**DNA-directed RNA polymerase subunit beta' (rpoC), Mycobacterium tuberculosis**

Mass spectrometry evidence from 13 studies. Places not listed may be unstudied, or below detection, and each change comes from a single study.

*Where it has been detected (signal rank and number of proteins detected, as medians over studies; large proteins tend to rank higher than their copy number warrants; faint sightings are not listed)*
cultured cells: rank 36 of 2000 (11 studies, middle half 9 to 94)

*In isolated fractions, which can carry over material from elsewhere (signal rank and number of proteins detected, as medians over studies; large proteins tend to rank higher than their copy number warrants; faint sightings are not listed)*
cultured cells, inner membrane domain: rank 7 of 570 (1 study)
cultured cells, culture medium: rank 140 of 780 (1 study)

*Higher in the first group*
culture filtrate of Mycobacterium tuberculosis clinical isolate S169 cultures | acid stress pH 4.5 vs pH 6.5 | 3.5-fold (n=3)